== Karyopherin subunit beta 1 (KPNB1) in Bos taurus ==

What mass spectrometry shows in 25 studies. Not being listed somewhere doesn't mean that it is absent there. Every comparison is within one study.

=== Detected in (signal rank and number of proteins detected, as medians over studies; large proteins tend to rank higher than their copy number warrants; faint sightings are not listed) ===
- embryo  no. 73 of 1700 (1 study)
- 8-12 cell embryo  no. 74 of 1600 (1 study)
- MDBK cells  no. 120 of 3100 (1 study)
- submandibular gland  no. 120 of 3100 (1 study)
- MDBK cells (Bos taurus with Caprine alphaherpesvirus 1)  no. 130 of 3100 (1 study)
- 4-6 cell embryo  no. 120 of 1600 (1 study)
- granulosa cells  no. 190 of 4100 (1 study)
- endometrial epithelial cells  no. 140 of 1700 (1 study)
- arcuate nucleus  no. 260 of 4300 (1 study)
- blastocyst  no. 200 of 2200 (2 studies, 140 to 260)
- peripheral blood lymphocytes  no. 190 of 1900 (1 study)
- rumen epithelium  no. 250 of 3000 (1 study)
- myoblasts  no. 330 of 4800 (1 study)
- anterior pituitary  no. 290 of 3800 (1 study)
- kidney  no. 400 of 5200 (1 study)
- testis  no. 440 of 4400 (1 study)
- corpus luteum  no. 290 of 1700 (1 study)
- oocytes  no. 210 of 700 (2 studies, 190 to 220)
- cumulus cells  no. 430 of 2100 (1 study)
- skeletal muscle  no. 340 of 940 (1 study)
- cerebral cortex  no. 420 of 1200 (1 study)
- milk somatic cells  no. 590 of 1500 (1 study)

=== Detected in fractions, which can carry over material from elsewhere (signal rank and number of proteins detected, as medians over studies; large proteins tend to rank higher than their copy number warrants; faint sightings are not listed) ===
- lens cortex, insoluble fraction  no. 61 of 1200 (1 study)
- lens cortex, soluble fraction  no. 86 of 710 (1 study)
- uterine fluid, extracellular vesicles  no. 220 of 2100 (1 study)
- BL20 cells, extracellular vesicles (Bos taurus with Theileria annulata)  no. 160 of 810 (1 study)
- ovarian medulla, decellularized extracellular matrix  no. 400 of 2200 (1 study)
- endometrium, decellularized extracellular matrix  no. 440 of 1900 (1 study)
- oviduct, decellularized extracellular matrix  no. 680 of 2500 (1 study)

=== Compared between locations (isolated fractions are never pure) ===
- ovarian cortex vs ovarian medulla — Bos taurus decellularized extracellular matrix — 1.8-fold lower (n=10)